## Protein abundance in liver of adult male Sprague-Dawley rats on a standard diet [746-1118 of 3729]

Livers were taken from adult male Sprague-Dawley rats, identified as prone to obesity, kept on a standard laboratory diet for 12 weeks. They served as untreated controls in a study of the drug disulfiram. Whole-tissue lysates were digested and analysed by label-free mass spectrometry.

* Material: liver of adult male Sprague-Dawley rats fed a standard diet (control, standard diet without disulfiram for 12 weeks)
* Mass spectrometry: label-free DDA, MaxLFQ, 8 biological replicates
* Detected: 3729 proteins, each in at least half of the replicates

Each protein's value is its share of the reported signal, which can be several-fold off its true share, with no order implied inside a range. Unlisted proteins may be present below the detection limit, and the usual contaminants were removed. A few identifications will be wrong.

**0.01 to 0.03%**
* A0A0G2K8K0
* A1cf
* Abca8a
* Abcb11
* Abcc2
* Abcd3
* Abce1
* Acad10
* Acat2
* Acot12
* Acp6
* Actr2
* Acy3
* Agxt
* Ambp
* Amdhd1
* Anxa11
* Anxa4
* Anxa5
* Ap2b1
* Apcs
* Apeh
* Apoa4
* Apoh
* Arcn1
* Arpc2
* Asgr2
* Aspg
* Atad3a
* Atl2
* Atp5mk
* Auh
* B2m
* Bbox1
* Bcap31
* Blvra
* Cast
* Cdc42
* Cfh
* Cgn
* Chchd3
* Clic4
* Clpx
* Cluh
* Cmas
* Cnpy2
* Copb2
* Copg1
* Cpox
* Cpped1
* Crp
* Cse1l
* Csrp1
* Ctnnb1
* Ctnnd1
* Ctsa
* Cttn
* Cyp1a2
* Cyp2a2
* Cyp3a1
* Cyp4a14
* D2hgdh
* Dars1
* Ddb1
* Ddi2
* Ddx1
* Ddx39b
* Decr2
* Dhx9
* Dnaja3
* Dnajb11
* Dnpep
* Dpysl2
* Eif2s3
* Eif3b
* Eif3c
* Eif4g1
* Entpd5
* Ephx2
* Erp29
* F2
* Fabp5
* Fam120a
* Fetub
* Fis1
* Fkbp1a
* Galm
* Gars1
* Gchfr
* Gclm
* Gdi1
* Glod4
* Grn
* Grpel1
* H1-0
* H1f2
* H2afx
* Hdgf
* Hnrnpa0
* Hnrnpa1
* Hnrnpf
* Hsd17b8
* Hspg2
* Hsph1
* Iars1
* Ide
* Idh3a
* Isoc1
* Isoc2b
* Itgb1
* Itih3
* Jup
* Kars1
* Khsrp
* L2hgdh
* Lactb2
* Lamp2
* Lasp1
* Ldhd
* Letm1
* Lhpp
* LOC683884
* Lypla1
* Lyplal1
* Macrod1
* Map4
* Mars1
* Matr3
* Mcee
* Mecr
* Mlec
* Mlycd
* Mpc2
* Mt-co1
* Mtdh
* Mtpn
* Mtrex
* Mvp
* Myl12b
* Myo1b
* Naca
* Napa
* Naxe
* Ndufa13
* Ndufa5
* Ndufa8
* Ndufs4
* Ndufs5
* Ndufs6
* Ndufs8
* Ndufv2
* Ndufv3
* Nfs1
* Nipsnap3b
* Nme3
* Nomo1
* Nqo2
* Nsfl1c
* Nucb2
* Ociad1
* Ola1
* Otub1
* Pa2g4
* Paics
* Pcbp2
* Pdxk
* Pfkfb1
* Phyhd1
* Pm20d1
* Pmpca
* Ppid
* Ppp1ca
* Prodh
* Prpf8
* Psap
* Psma3
* Psma6
* Psmb2
* Psmc1
* Psmc2
* Psmc3
* Psmc5
* Psmc6
* Psmd13
* Psmd4
* Psmd5
* Psmd7
* Ptges3
* Ptgr3
* Q63010, Liver carboxylesterase B-1
* Rab14
* Rab2a
* Rab7a
* Rad23b
* Rap1a
* Rars1
* Rdh16
* Rhoa
* Rmdn2
* Rpl14
* Rpl18a
* Rpl21
* Rpl24
* Rpl27a
* Rpl28
* Rpl30
* Rpl9
* Rps15
* Rps21
* Rps24
* Rps27
* Rps28
* Rps29
* RT1-A2
* Rtcb
* Sacm1l
* Sec22b
* Sec61a1
* Shpk
* Slc25a12
* Slc25a22
* Slc37a4
* Slco1a4
* Snx2
* Snx5
* Sptbn2
* Sqor
* Srsf1
* Ssr1
* St13
* Stoml2
* Syncrip
* Tbca
* Timm13
* Timm44
* Tmed9
* Tmem205
* Tmem86b
* Tomm70
* Tpmt
* Tuba1c
* Tubb2b
* Tubb5
* Txn2
* Txndc5
* Txnl1
* Txnrd1
* Tymp
* Ube2n
* Ufl1
* Ugt2b35
* Upf1
* Uqcrq
* Vapa
* Vat1
* Vwa5a
* Yars1
* Ywhab

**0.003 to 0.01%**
* A0A0G2K8Q8
* Abcc6
* Acad8
* Acsf3
* Actbl2
* Afg3l2
* Ahsa1
* Alcam
* Aldh16a1
* Alyref
* Anp32b
* Ap2m1
* Arf6
* Atp11c
* Atp6v1a
* Cacybp
* Cbr4
* Ces1c
* Clta
* Coasy
* Cyb5b
* Cyp2c70
* Cyp4a10
* Eif2s1
* Eif2s2
* Eif3f
* Farsb
* Fbl
* Fdx1
* Fkbp3
* Fkbp4
* Fkbp8
* G6pdx
* Gas2
* Gck
* Glrx5
* Gm2a
* Gnb1
* Hmgn2
* Hrg
* Hykk
* Ilvbl
* Inhca
* Kyat1
* Lamp1
* Lima1
* Mia3
* Mrc1
* Mri1
* Mrps36
* Mthfs
* Ndufa12
* Ndufa2
* Ndufb4
* Ndufb7
* Ndufb9
* Ndufc2
* Ndufs7
* Nop58
* Npepl1
* Npepps
* Pdlim5
* Pds5a
* Pgrmc2
* Phykpl
* Pipox
* Plin2
* Plpbp
* Pmpcb
* Pnpo
* Ppcs
* Ppm1a
* Prkar2a
* Prpf19
* Prxl2a
* Psmb3
* Psmd3
* Qars1
* Rab18
* Rac1
* Reep6
* Rig1
* Rmdn3
* Rpl13a
* Rpl32
* Rpl34
* Rpl35
* Rpl38
* Sar1a
* Sec13
* Sec24a
* Sec61b
* Sf3b1
* Sh3bgrl
* Slc2a2
* Slco1a1
* Srsf3
* Stat1
* Stbd1
* Surf1
* Tardbp
* Tbl2
* Tfg
* Timm50
* Timm8a
* Tjp1
* Tmem256
* Tmt1a
* Tpm4
* Ttc36
* Txnrd2
* Vapb
* Vtn
* Ybx1
* Ywhaq